A0A3B5XVD9 (Dehydroascorbate reductase), Triticum aestivum

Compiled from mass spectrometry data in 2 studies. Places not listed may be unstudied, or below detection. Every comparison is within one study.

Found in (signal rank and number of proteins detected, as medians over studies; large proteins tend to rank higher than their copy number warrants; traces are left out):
* leaf	#490 of 4100 (1 study)
* wheat flour	#730 of 1900 (1 study)

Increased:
* drought (20% PEG-6000, 8 days) vs control [leaves of hydroponically grown wheat seedlings (cultivar Leningradskaya 6)]: 1.9× (n=3)